Felis catus ACOX3 (Acyl-coenzyme A oxidase)

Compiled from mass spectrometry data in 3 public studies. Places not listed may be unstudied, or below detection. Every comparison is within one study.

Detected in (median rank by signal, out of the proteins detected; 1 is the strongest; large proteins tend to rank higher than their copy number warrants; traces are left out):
• renal cortex  rank 54 of 2600 (1 study)
• renal medulla  rank 94 of 2400 (1 study)
• oocytes  rank 1200 of 3200 (1 study)

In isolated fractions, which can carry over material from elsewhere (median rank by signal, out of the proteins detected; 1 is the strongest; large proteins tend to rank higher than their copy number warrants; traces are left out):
• kidney, amyloid fibril extract  rank 26 of 390 (1 study)